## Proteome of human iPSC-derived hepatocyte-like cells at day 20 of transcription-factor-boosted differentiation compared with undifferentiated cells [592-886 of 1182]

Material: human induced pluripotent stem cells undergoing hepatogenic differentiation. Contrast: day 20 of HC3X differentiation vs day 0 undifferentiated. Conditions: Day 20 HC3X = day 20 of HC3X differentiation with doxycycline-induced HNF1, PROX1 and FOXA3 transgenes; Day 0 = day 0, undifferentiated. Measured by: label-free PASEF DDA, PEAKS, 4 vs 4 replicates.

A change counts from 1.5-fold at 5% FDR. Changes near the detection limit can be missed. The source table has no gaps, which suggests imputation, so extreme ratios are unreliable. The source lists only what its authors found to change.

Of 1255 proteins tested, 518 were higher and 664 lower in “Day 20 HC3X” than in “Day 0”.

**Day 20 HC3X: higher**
COASY (Bifunctional coenzyme A synthase): 2.4x, 4/4 agree, q=1e-05; LMAN2 (Vesicular integral-membrane protein VIP36): 2.4x, 4/4 agree, q=8e-06; MSMO1 (Methylsterol monooxygenase 1): 2.4x, 4/4 agree, q=0.007; A0A384MR53 (Epididymis secretory sperm binding protein): 2.4x, 4/4 agree, q=0.0002; CTNND1 (CTNND1 protein): 2.4x, 4/4 agree, q=0.0008; LRPAP1 (Alpha-2-macroglobulin receptor-associated protein): 2.4x, 4/4 agree, q=3e-05; PRKAR1A (cAMP-dependent protein kinase type I-alpha regulatory subunit): 2.4x, 4/4 agree, q=0.006; LAMP1 (Lysosome-associated membrane glycoprotein 1): 2.4x, 4/4 agree, q=0.009; Q71VH6 (1-acyl-sn-glycerol-3-phosphate acyltransferase): 2.4x, 4/4 agree, q=0.0002; OAT (Ornithine aminotransferase, mitochondrial): 2.4x, 4/4 agree, q=0.0001; SUMF2 (Epididymis secretory sperm binding protein): 2.4x, 4/4 agree, q=0.002; IDH3A (Isocitrate dehydrogenase [NAD] subunit alpha, mitochondrial): 2.4x, 4/4 agree, q=0.0004; PLBD2 (Putative phospholipase B-like 2): 2.4x, 4/4 agree, q=6e-05; CTSD (Cathepsin D): 2.4x, 4/4 agree, q=1e-05; GBF1 (Golgi-specific brefeldin A-resistance guanine nucleotide exchange factor 1): 2.3x, 4/4 agree, q=2e-05; ACTBL2 (Beta-actin-like protein 2): 2.3x, 4/4 agree, q=0.006; ANXA6 (Annexin): 2.3x, 4/4 agree, q=0.0001; MCCC2 (Methylcrotonoyl-CoA carboxylase beta chain, mitochondrial): 2.3x, 4/4 agree, q=0.0003; TM9SF4 (Transmembrane 9 superfamily member): 2.3x, 4/4 agree, q=3e-05; LRRFIP2 (Leucine-rich repeat flightless-interacting protein 2): 2.3x, 4/4 agree, q=2e-05; GPX4 (Glutathione peroxidase): 2.3x, 4/4 agree, q=8e-05; PLEC (Plectin): 2.3x, 4/4 agree, q=7e-05; PRCP (Lysosomal Pro-X carboxypeptidase): 2.3x, 4/4 agree, q=0.001; PRDX4 (Peroxiredoxin-4): 2.3x, 4/4 agree, q=0.0005.
PDIA4 (Protein disulfide-isomerase): 2.3x, 4/4 agree, q=0.01; GNB4 (Guanine nucleotide-binding protein subunit beta-4): 2.3x, 4/4 agree, q=0.01; ARF6 (ADP-ribosylation factor 6): 2.3x, 4/4 agree, q=5e-05; ATP6V1H (V-type proton ATPase subunit H): 2.3x, 4/4 agree, q=0.0009; NDUFA12 (NADH dehydrogenase [ubiquinone] 1 alpha subcomplex subunit 12): 2.3x, 4/4 agree, q=6e-05; PRDX1 (Peroxiredoxin-1): 2.3x, 4/4 agree, q=8e-06; NUCB2 (Nucleobindin-2): 2.3x, 4/4 agree, q=3e-05; NDUFV1 (NADH dehydrogenase [ubiquinone] flavoprotein 1 mitochondrial): 2.3x, 4/4 agree, q=8e-05; PDHA1 (Pyruvate dehydrogenase E1 component subunit alpha, somatic form, mitochondrial): 2.3x, 4/4 agree, q=0.001; A0A384MDZ8 (Epididymis secretory sperm binding protein): 2.2x, 4/4 agree, q=0.0005; PSME1 (Proteasome activator complex subunit 1): 2.2x, 4/4 agree, q=9e-05; MAP2K2 (Dual specificity mitogen-activated protein kinase kinase 2): 2.2x, 4/4 agree, q=2e-05; FAHD2A (Oxaloacetate tautomerase FAHD2A, mitochondrial): 2.2x, 4/4 agree, q=0.005; NIT1 (Deaminated glutathione amidase): 2.2x, 4/4 agree, q=0.0002; FLOT1 (Flotillin-1): 2.2x, 4/4 agree, q=0.0002; CMAS (N-acylneuraminate cytidylyltransferase): 2.2x, 4/4 agree, q=6e-05; ATP5PB (ATP synthase peripheral stalk subunit b, mitochondrial): 2.2x, 4/4 agree, q=0.006; NPC1 (Niemann-Pick C1): 2.2x, 4/4 agree, q=0.0004; SLC25A5 (ADP/ATP translocase 2): 2.2x, 4/4 agree, q=0.001; PDHB (Pyruvate dehydrogenase E1 component subunit beta, mitochondrial): 2.2x, 4/4 agree, q=0.001; PITRM1 (Presequence protease, mitochondrial): 2.2x, 4/4 agree, q=0.0002; ATP5F1B (ATP synthase F(1) complex subunit beta, mitochondrial): 2.2x, 4/4 agree, q=0.003; OSTF1 (Osteoclast-stimulating factor 1): 2.2x, 4/4 agree, q=4e-05; RHOG (Rho-related GTP-binding protein RhoG): 2.2x, 4/4 agree, q=0.002.
ADI1 (Acireductone dioxygenase): 2.2x, 4/4 agree, q=0.002; PFKL (ATP-dependent 6-phosphofructokinase, liver type): 2.2x, 4/4 agree, q=2e-05; MACROH2A2 (Core histone macro-H2A.2): 2.2x, 4/4 agree, q=0.001; NDUFB5 (NADH dehydrogenase [ubiquinone] 1 beta subcomplex subunit 5, mitochondrial): 2.2x, 4/4 agree, q=0.0002; TWF1 (Twinfilin-1): 2.2x, 4/4 agree, q=0.0001; JUP (Junction plakoglobin isoform CRA_a): 2.1x, 4/4 agree, q=3e-05; GPD2 (Glycerol-3-phosphate dehydrogenase, mitochondrial): 2.1x, 4/4 agree, q=0.001; CDH1 (E-cadherin 1): 2.1x, 4/4 agree, q=0.0003; GCDH (Glutaryl-CoA dehydrogenase, mitochondrial): 2.1x, 4/4 agree, q=0.002; NPTN (Neuroplastin): 2.1x, 4/4 agree, q=2e-05; TUBA1C (Tubulin alpha-1C chain): 2.1x, 4/4 agree, q=4e-05; PDLIM5 (PDZ and LIM domain 5 isoform CRA_c): 2.1x, 4/4 agree, q=0.003; RAB10 (Ras-related protein Rab-10): 2.1x, 4/4 agree, q=3e-05; ILVBL (2-hydroxyacyl-CoA lyase 2): 2.1x, 4/4 agree, q=4e-05; RAB5B (Ras-related protein Rab-5B): 2.1x, 4/4 agree, q=3e-05; DHTKD1 (2-oxoadipate dehydrogenase complex component E1): 2.1x, 4/4 agree, q=0.005; B7Z5W1 (cDNA FLJ54854 highly similar to Junctional adhesion molecule A): 2.1x, 4/4 agree, q=8e-05; IDH1 (Isocitrate dehydrogenase [NADP] cytoplasmic): 2.1x, 4/4 agree, q=6e-06; RAP1B (Ras-related protein Rap-1b): 2.1x, 4/4 agree, q=0.0002; AP2A2 (AP-2 complex subunit alpha-2): 2.1x, 4/4 agree, q=4e-05; PRKAA1 (5'-AMP-activated protein kinase catalytic subunit alpha-1): 2.1x, 4/4 agree, q=0.0008; SDF2 (Stromal cell-derived factor 2): 2.1x, 4/4 agree, q=5e-05; SLC35B2 (Adenosine 3'-phospho 5'-phosphosulfate transporter 1): 2.1x, 4/4 agree, q=0.0001; DBI (Acyl-CoA-binding protein): 2.1x, 4/4 agree, q=0.006.
SLC25A13 (Electrogenic aspartate/glutamate antiporter SLC25A13, mitochondrial): 2.1x, 4/4 agree, q=0.0005; HMOX2 (Heme oxygenase 2): 2.1x, 4/4 agree, q=9e-05; PDHX (Pyruvate dehydrogenase protein X component, mitochondrial): 2.1x, 4/4 agree, q=0.01; SELENBP1 (Methanethiol oxidase): 2.1x, 4/4 agree, q=0.0008; Q86U75 (Dihydropyrimidinase-like 2): 2.1x, 4/4 agree, q=6e-05; PICALM (Phosphatidylinositol-binding clathrin assembly protein): 2.1x, 4/4 agree, q=5e-05; ME2 (NAD-dependent malic enzyme, mitochondrial): 2.1x, 4/4 agree, q=0.001; B7Z2S5 (cDNA FLJ56075 highly similar to Thioredoxin reductase 1 cytoplasmic): 2.1x, 4/4 agree, q=6e-06; VPS26A (Vacuolar protein sorting-associated protein 26A): 2.1x, 4/4 agree, q=4e-05; ATP6V1C1 (V-type proton ATPase subunit C): 2.1x, 4/4 agree, q=0.001; RDX (Radixin): 2.1x, 4/4 agree, q=4e-06; GRPEL1 (GrpE protein homolog 1, mitochondrial): 2x, 4/4 agree, q=0.009; RCN1 (Reticulocalbin-1): 2x, 4/4 agree, q=2e-05; RAB1B (Ras-related protein Rab-1B): 2x, 4/4 agree, q=0.0002; SEPTIN2 (Septin-2): 2x, 4/4 agree, q=7e-06; ARPC5 (Actin-related protein 2/3 complex subunit 5): 2x, 4/4 agree, q=0.0002; NUCB1 (Nucleobindin-1): 2x, 4/4 agree, q=3e-05; MBOAT7 (Membrane-bound acylglycerophosphatidylinositol O-acyltransferase MBOAT7): 2x, 4/4 agree, q=0.001; B4E1U9 (cDNA FLJ54776 highly similar to Cell division control protein 42 homolog): 2x, 4/4 agree, q=0.0002; ATP5F1A (ATP synthase F(1) complex subunit alpha, mitochondrial): 2x, 4/4 agree, q=0.007; ANXA11 (Annexin): 2x, 4/4 agree, q=0.001; MDH2 (Malate dehydrogenase): 2x, 4/4 agree, q=0.004; SAR1A (Small COPII coat GTPase SAR1A): 2x, 4/4 agree, q=9e-05; DDI2 (Protein DDI1 homolog 2): 2x, 4/4 agree, q=2e-05.
SLC2A3 (Solute carrier family 2, facilitated glucose transporter member 3): 2x, 4/4 agree, q=0.005; TPM4 (Tropomyosin alpha-4 chain): 2x, 4/4 agree, q=0.0003; STX7 (Syntaxin-7): 2x, 4/4 agree, q=0.0002; SBDS (Ribosome maturation protein SBDS): 2x, 4/4 agree, q=0.0001; CBR1 (Carbonyl reductase [NADPH] 1): 2x, 4/4 agree, q=0.006; PPP1R7 (Protein phosphatase 1 regulatory subunit 7): 2x, 4/4 agree, q=0.001; ATP5PO (ATP synthase peripheral stalk subunit OSCP, mitochondrial): 2x, 4/4 agree, q=0.006; GDI1 (Rab GDP dissociation inhibitor): 2x, 4/4 agree, q=0.0002; COPA (Coatomer subunit alpha): 2x, 4/4 agree, q=5e-06; HM13 (Signal peptide peptidase): 2x, 4/4 agree, q=0.0002; MYDGF (Myeloid-derived growth factor): 2x, 4/4 agree, q=2e-05; LASP1 (LIM and SH3 protein 1 isoform CRA_b): 1.9x, 4/4 agree, q=8e-05; CNP (2' 3'-cyclic-nucleotide 3'-phosphodiesterase): 1.9x, 4/4 agree, q=0.0008; CAP1 (Adenylyl cyclase-associated protein): 1.9x, 4/4 agree, q=0.004; FXR2 (RNA-binding protein FXR2): 1.9x, 4/4 agree, q=0.005; PRDX2 (Peroxiredoxin-2): 1.9x, 4/4 agree, q=5e-05; DDAH2 (Putative hydrolase DDAH2): 1.9x, 4/4 agree, q=0.001; MDH1 (Malate dehydrogenase, cytoplasmic): 1.9x, 4/4 agree, q=0.006; UBA5 (Ubiquitin-like modifier-activating enzyme 5): 1.9x, 4/4 agree, q=0.0005; FKBP2 (Peptidylprolyl isomerase): 1.9x, 4/4 agree, q=2e-05; ABI1 (Abl interactor 1): 1.9x, 4/4 agree, q=0.0003; TPD52 (Tumor protein D52): 1.9x, 4/4 agree, q=0.0001; RAB8A (RAB8A member RAS oncogene family isoform CRA_a): 1.9x, 4/4 agree, q=3e-05; CISD2 (CDGSH iron-sulfur domain-containing protein 2): 1.9x, 4/4 agree, q=0.0003.
APMAP (Adipocyte plasma membrane-associated protein): 1.9x, 4/4 agree, q=7e-05; SEPTIN11 (Septin-11): 1.9x, 4/4 agree, q=6e-05; OSBP (Oxysterol-binding protein 1): 1.9x, 4/4 agree, q=7e-05; HOOK1 (Protein Hook homolog 1): 1.9x, 4/4 agree, q=0.0002; TMED2 (Transmembrane emp24 domain-containing protein 2): 1.9x, 4/4 agree, q=0.0001; PCMT1 (Protein-L-isoaspartate O-methyltransferase): 1.9x, 4/4 agree, q=8e-05; ACTR1A (Alpha-centractin): 1.8x, 4/4 agree, q=0.004; NDUFA9 (NADH dehydrogenase [ubiquinone] 1 alpha subcomplex subunit 9, mitochondrial): 1.8x, 4/4 agree, q=0.001; COPB2 (Coatomer subunit beta'): 1.8x, 4/4 agree, q=2e-05; SSR4 (Translocon-associated protein subunit delta): 1.8x, 4/4 agree, q=0.0003; NDUFS1 (Mitochondrial NADH-ubiquinone oxidoreductase 75 kDa subunit): 1.8x, 4/4 agree, q=0.002; ANKFY1 (Rabankyrin-5): 1.8x, 4/4 agree, q=0.0001; RRBP1 (p180/ribosome receptor): 1.8x, 4/4 agree, q=0.0003; SOD1 (Superoxide dismutase [Cu-Zn]): 1.8x, 4/4 agree, q=0.001; MIA3 (Transport and Golgi organization protein 1 homolog): 1.8x, 4/4 agree, q=0.0005; DNPEP (Uncharacterized protein DNPEP): 1.8x, 4/4 agree, q=0.0009; KRT18 (Keratin, type I cytoskeletal 18): 1.8x, 4/4 agree, q=0.006; MESD (LRP chaperone MESD): 1.8x, 4/4 agree, q=0.0003; DCTD (Deoxycytidylate deaminase): 1.8x, 4/4 agree, q=0.0002; SCAMP3 (Secretory carrier-associated membrane protein 3): 1.8x, 4/4 agree, q=0.0005; FAF2 (FAS-associated factor 2): 1.8x, 4/4 agree, q=5e-05; FABP5 (Fatty acid binding protein 5 (Psoriasis-associated)): 1.8x, 4/4 agree, q=0.0005; DCTN1 (Dynactin subunit 1): 1.8x, 4/4 agree, q=0.001; PSAP (Prosaposin): 1.8x, 4/4 agree, q=0.002.
MAP2K4 (Dual specificity mitogen-activated protein kinase kinase 4): 1.8x, 4/4 agree, q=0.0001; PEPD (PEPD protein): 1.8x, 4/4 agree, q=0.006; A0A384MTQ5 (Terpene cyclase/mutase family member): 1.8x, 4/4 agree, q=0.0006; DNM2 (Dynamin-2): 1.8x, 4/4 agree, q=0.0008.

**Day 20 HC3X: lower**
RPS2 (Small ribosomal subunit protein uS5): 2.8x, 4/4 agree, q=9e-06; BZW1 (Basic leucine zipper and W2 domains 1 isoform CRA_a): 2.8x, 4/4 agree, q=8e-06; SF1 (Splicing factor 1 isoform CRA_a): 2.8x, 4/4 agree, q=6e-06; ADSL (Adenylosuccinate lyase): 2.8x, 4/4 agree, q=4e-05; PABPC1 (Polyadenylate-binding protein 1): 2.8x, 4/4 agree, q=2e-05; NUP93 (Nuclear pore complex protein Nup93): 2.8x, 4/4 agree, q=4e-05; CHORDC1 (Cysteine and histidine-rich domain (CHORD)-containing 1 isoform CRA_c): 2.8x, 4/4 agree, q=0.001; YTHDF3 (YTH domain-containing family protein 3): 2.8x, 4/4 agree, q=2e-05; ZNF207 (BUB3-interacting and GLEBS motif-containing protein ZNF207): 2.8x, 4/4 agree, q=4e-05; CCAR2 (Cell cycle and apoptosis regulator protein 2): 2.8x, 4/4 agree, q=1e-05; RPS20 (Small ribosomal subunit protein uS10): 2.7x, 4/4 agree, q=3e-06; CAPRIN1 (Caprin-1): 2.7x, 4/4 agree, q=0.0002; POLR2H (DNA-directed RNA polymerases I II and III subunit RPABC3): 2.7x, 4/4 agree, q=2e-05; TRA2B (Transformer-2 protein homolog beta): 2.7x, 4/4 agree, q=2e-06; STAU1 (Double-stranded RNA-binding protein Staufen homolog 1): 2.7x, 4/4 agree, q=3e-06; RACK1 (Small ribosomal subunit protein RACK1): 2.7x, 4/4 agree, q=3e-06; EIF3I (Eukaryotic translation initiation factor 3 subunit I): 2.7x, 4/4 agree, q=8e-06.
TXLNA (Alpha-taxilin): 2.7x, 4/4 agree, q=4e-05; RPL17-C18orf32 (Protein RPL17-C18orf32): 2.7x, 4/4 agree, q=2e-05; EIF4B (Eukaryotic translation initiation factor 4B): 2.7x, 4/4 agree, q=2e-05; EIF3F (Eukaryotic translation initiation factor 3 subunit F): 2.7x, 4/4 agree, q=2e-05; CSNK2B (Casein kinase II subunit beta): 2.7x, 4/4 agree, q=3e-05; RPL10A (Large ribosomal subunit protein uL1): 2.7x, 4/4 agree, q=6e-06; RPS6 (Small ribosomal subunit protein eS6): 2.7x, 4/4 agree, q=2e-06; HDAC1 (Histone deacetylase): 2.7x, 4/4 agree, q=7e-06; TCERG1 (Transcription elongation regulator 1): 2.7x, 4/4 agree, q=2e-06; ATXN2L (Ataxin-2-like protein): 2.7x, 4/4 agree, q=0.0001; SGTA (Small glutamine-rich tetratricopeptide repeat-containing protein alpha): 2.7x, 4/4 agree, q=3e-06; PRPF8 (Pre-mRNA-processing-splicing factor 8): 2.7x, 4/4 agree, q=2e-05; RTF1 (RNA polymerase-associated protein RTF1 homolog): 2.7x, 4/4 agree, q=3e-05; RPL4 (Large ribosomal subunit protein uL4): 2.6x, 4/4 agree, q=3e-06; ABCF1 (ATP-binding cassette sub-family F member 1): 2.6x, 4/4 agree, q=3e-06; EIF3B (Eukaryotic translation initiation factor 3 subunit B): 2.6x, 4/4 agree, q=9e-06; RPL27 (Large ribosomal subunit protein eL27): 2.6x, 4/4 agree, q=1e-05.
NOP56 (Nucleolar protein 56): 2.6x, 4/4 agree, q=3e-06; MTAP (S-methyl-5'-thioadenosine phosphorylase): 2.6x, 4/4 agree, q=5e-06; RPL23 (Large ribosomal subunit protein uL14): 2.6x, 4/4 agree, q=5e-06; TMEM165 (Putative divalent cation/proton antiporter TMEM165): 2.6x, 4/4 agree, q=0.0006; OGT (UDP-N-acetylglucosamine--peptide N-acetylglucosaminyltransferase 110 kDa subunit): 2.6x, 4/4 agree, q=0.0002; DKC1 (H/ACA ribonucleoprotein complex subunit DKC1): 2.6x, 4/4 agree, q=5e-06; RPS13 (Small ribosomal subunit protein uS15): 2.6x, 4/4 agree, q=4e-06; NONO (Non-POU domain-containing octamer-binding protein): 2.6x, 4/4 agree, q=2e-05; DNAJC8 (DnaJ homolog subfamily C member 8): 2.6x, 4/4 agree, q=4e-05; SAE1 (SUMO-1 activating enzyme subunit 1 isoform CRA_b): 2.6x, 4/4 agree, q=3e-05; IPO9 (Importin-9): 2.6x, 4/4 agree, q=5e-05; SLTM (SAFB-like transcription modulator): 2.6x, 4/4 agree, q=4e-05; RPS8 (Small ribosomal subunit protein eS8): 2.6x, 4/4 agree, q=3e-06; DPY30 (Protein dpy-30 homolog): 2.6x, 4/4 agree, q=1e-05; KPNA4 (Importin subunit alpha-3): 2.6x, 4/4 agree, q=5e-06; CCT5 (T-complex protein 1 subunit epsilon): 2.6x, 4/4 agree, q=3e-06; RBMX (RNA-binding motif protein, X chromosome): 2.6x, 4/4 agree, q=4e-05.
SF3B2 (Splicing factor 3B subunit 2): 2.5x, 4/4 agree, q=0.0002; PCBP1 (Epididymis secretory protein Li 85): 2.5x, 4/4 agree, q=2e-06; PHGDH (D-3-phosphoglycerate dehydrogenase): 2.5x, 4/4 agree, q=0.0003; U2AF2 (Splicing factor U2AF 65 kDa subunit): 2.5x, 4/4 agree, q=0.0005; EIF3D (Eukaryotic translation initiation factor 3 subunit D): 2.5x, 4/4 agree, q=3e-06; ZNF326 (DBIRD complex subunit ZNF326): 2.5x, 4/4 agree, q=5e-05; RPS11 (Small ribosomal subunit protein uS17): 2.5x, 4/4 agree, q=2e-05; TCP1 (T-complex protein 1 subunit alpha): 2.5x, 4/4 agree, q=7e-06; RPL7 (Large ribosomal subunit protein uL30): 2.5x, 4/4 agree, q=9e-06; NUP107 (Nuclear pore complex protein Nup107): 2.5x, 4/4 agree, q=0.0002; NUP133 (Nuclear pore complex protein Nup133): 2.5x, 4/4 agree, q=0.0001; TRMT10C (tRNA methyltransferase 10 homolog C): 2.5x, 4/4 agree, q=0.0007; NUP214 (Nuclear pore complex protein Nup214): 2.5x, 4/4 agree, q=1e-05; RPS10 (Small ribosomal subunit protein eS10): 2.5x, 4/4 agree, q=1e-05; RPL15 (Ribosomal protein L15): 2.5x, 4/4 agree, q=3e-05; CCT3 (T-complex protein 1 subunit gamma): 2.5x, 4/4 agree, q=2e-06; GET4 (Golgi to ER traffic protein 4 homolog): 2.5x, 4/4 agree, q=0.0002.
PELP1 (Proline-, glutamic acid- and leucine-rich protein 1): 2.5x, 4/4 agree, q=6e-05; NTMT1 (N-terminal Xaa-Pro-Lys N-methyltransferase 1): 2.5x, 4/4 agree, q=0.0001; EIF3G (Eukaryotic translation initiation factor 3 subunit G): 2.5x, 4/4 agree, q=0.0002; KARS1 (Lysine--tRNA ligase): 2.5x, 4/4 agree, q=2e-06; PFKM (ATP-dependent 6-phosphofructokinase): 2.5x, 4/4 agree, q=3e-05; EIF5A (Eukaryotic translation initiation factor 5A-1): 2.5x, 4/4 agree, q=2e-05; ARL2 (ADP-ribosylation factor-like protein 2): 2.5x, 4/4 agree, q=7e-06; RPS17 (Small ribosomal subunit protein eS17): 2.5x, 4/4 agree, q=2e-06; CPSF6 (Cleavage and polyadenylation specificity factor subunit 6): 2.5x, 4/4 agree, q=2e-05; PRPF6 (Pre-mRNA-processing factor 6): 2.5x, 4/4 agree, q=0.0002; EIF3E (Eukaryotic translation initiation factor 3 subunit E): 2.5x, 4/4 agree, q=9e-06; RPS4X (RPS4X protein): 2.5x, 4/4 agree, q=1e-05; HNRNPF (Heterogeneous nuclear ribonucleoprotein F): 2.5x, 4/4 agree, q=8e-06; NUP98 (Nuclear pore complex protein Nup98-Nup96): 2.5x, 4/4 agree, q=0.0002; EIF3L (Eukaryotic translation initiation factor 3 subunit L): 2.5x, 4/4 agree, q=1e-05; SRSF11 (Serine/arginine-rich splicing factor 11): 2.5x, 4/4 agree, q=9e-05; MSN (Moesin): 2.5x, 4/4 agree, q=2e-06.
SRSF3 (Serine/arginine-rich splicing factor 3): 2.5x, 4/4 agree, q=8e-06; ACSL3 (Fatty acid CoA ligase Acsl3): 2.5x, 4/4 agree, q=0.0006; TUBG1 (Tubulin gamma-1 chain): 2.4x, 4/4 agree, q=4e-05; RPL12 (Large ribosomal subunit protein uL11): 2.4x, 4/4 agree, q=2e-05; RPL27A (Ribosomal protein L27a): 2.4x, 4/4 agree, q=2e-05; POLR2C (HCG2025883 isoform CRA_b): 2.4x, 4/4 agree, q=3e-05; RPSA (40S ribosomal protein SA): 2.4x, 4/4 agree, q=2e-06; TUBB2A (Tubulin beta-2A chain): 2.4x, 4/4 agree, q=2e-05; RPL35 (Large ribosomal subunit protein uL29): 2.4x, 4/4 agree, q=8e-06; MAGOHB (Protein mago nashi homolog 2): 2.4x, 4/4 agree, q=0.0002; HEXIM1 (Protein HEXIM1): 2.4x, 4/4 agree, q=0.003; EIF3C (Eukaryotic translation initiation factor 3 subunit C): 2.4x, 4/4 agree, q=2e-05; CASP3 (Caspase-3): 2.4x, 4/4 agree, q=2e-05; RPL18A (Large ribosomal subunit protein eL20): 2.4x, 4/4 agree, q=6e-05; DDX3X (ATP-dependent RNA helicase DDX3X): 2.4x, 4/4 agree, q=3e-05; COPG2 (Coatomer subunit gamma-2): 2.4x, 4/4 agree, q=0.0002; ENO2 (Gamma-enolase): 2.4x, 4/4 agree, q=0.002.
RAB3B (Ras-related protein Rab-3B): 2.4x, 4/4 agree, q=0.006; RPL5 (Large ribosomal subunit protein uL18): 2.4x, 4/4 agree, q=1e-05; B4DJQ8 (cDNA FLJ55694 highly similar to Dipeptidyl-peptidase 1): 2.4x, 4/4 agree, q=0.0003; KNS2 (Kinesin light chain 1N): 2.4x, 4/4 agree, q=0.0003; CCT4 (T-complex protein 1 subunit delta): 2.4x, 4/4 agree, q=7e-06; RPL23A (Large ribosomal subunit protein uL23): 2.4x, 4/4 agree, q=0.003; Q5XPV6 (Small nuclear ribonucleoprotein-associated protein): 2.4x, 4/4 agree, q=8e-05; RPLP2 (Ribosomal protein large P2 isoform CRA_a): 2.4x, 4/4 agree, q=2e-05; YWHAQ (14-3-3 protein theta): 2.4x, 4/4 agree, q=1e-05; APEX1 (DNA repair nuclease/redox regulator APEX1): 2.4x, 4/4 agree, q=7e-05; RPL13 (60S ribosomal protein L13): 2.4x, 4/4 agree, q=5e-06; SNRPD1 (Small nuclear ribonucleoprotein Sm D1): 2.4x, 4/4 agree, q=4e-05; PPP2R1B (Serine/threonine-protein phosphatase 2A 65 kDa regulatory subunit A beta isoform): 2.4x, 4/4 agree, q=3e-05; CSTF1 (Cleavage stimulation factor subunit 1): 2.4x, 4/4 agree, q=9e-06; DDX23 (Probable ATP-dependent RNA helicase DDX23): 2.4x, 4/4 agree, q=2e-05; RBM8A (RNA-binding protein 8A): 2.4x, 4/4 agree, q=1e-05; EIF3H (Eukaryotic translation initiation factor 3 subunit H): 2.4x, 4/4 agree, q=4e-05.
SNW1 (SNW domain-containing protein 1): 2.4x, 4/4 agree, q=0.0003; CCT6A (T-complex protein 1 subunit zeta): 2.4x, 4/4 agree, q=2e-06; USP7 (Ubiquitin carboxyl-terminal hydrolase 7): 2.4x, 4/4 agree, q=2e-06; DIS3 (Exosome complex exonuclease RRP44): 2.4x, 4/4 agree, q=0.0001; UNC45A (Protein unc-45 homolog A): 2.3x, 4/4 agree, q=2e-05; RPS15 (40S ribosomal protein S15): 2.3x, 4/4 agree, q=4e-06; SRRT (Serrate RNA effector molecule homolog): 2.3x, 4/4 agree, q=8e-05; SEH1L (Nucleoporin SEH1): 2.3x, 4/4 agree, q=0.001; SUPT5H (Transcription elongation factor SPT5): 2.3x, 4/4 agree, q=0.0002; DNAJA2 (DnaJ homolog subfamily A member 2): 2.3x, 4/4 agree, q=0.0002; NUP160 (Nuclear pore complex protein Nup160): 2.3x, 4/4 agree, q=0.0002; SARNP (SAP domain-containing ribonucleoprotein): 2.3x, 4/4 agree, q=0.0007; RPS15A (Small ribosomal subunit protein uS8): 2.3x, 4/4 agree, q=1e-05; PAPSS1 (Bifunctional 3'-phosphoadenosine 5'-phosphosulfate synthase 1): 2.3x, 4/4 agree, q=5e-05; DHX15 (ATP-dependent RNA helicase DHX15): 2.3x, 4/4 agree, q=7e-05; RPS5 (40S ribosomal protein S5): 2.3x, 4/4 agree, q=8e-06; XRCC5 (X-ray repair cross-complementing protein 5): 2.3x, 4/4 agree, q=4e-05.
HNRNPA3 (Heterogeneous nuclear ribonucleoprotein A3): 2.3x, 4/4 agree, q=1e-05; RPL37A (Large ribosomal subunit protein eL43): 2.3x, 4/4 agree, q=1e-05; RPL32 (Large ribosomal subunit protein eL32): 2.3x, 4/4 agree, q=7e-06; DKFZp686P18250 (Uncharacterized protein DKFZp686P18250): 2.3x, 4/4 agree, q=0.0003; RPL7A (Large ribosomal subunit protein eL8): 2.3x, 4/4 agree, q=1e-05; PDCL3 (Phosducin-like protein 3): 2.3x, 4/4 agree, q=0.005; EIF3A (Eukaryotic translation initiation factor 3 subunit A): 2.3x, 4/4 agree, q=2e-05; EEF1E1 (Eukaryotic translation elongation factor 1 epsilon-1): 2.3x, 4/4 agree, q=4e-05; EIF2S3 (Eukaryotic translation initiation factor 2 subunit 3): 2.3x, 4/4 agree, q=2e-05; RPL3 (Large ribosomal subunit protein uL3): 2.3x, 4/4 agree, q=1e-05; HNRNPU (Heterogeneous nuclear ribonucleoprotein U): 2.3x, 4/4 agree, q=4e-05.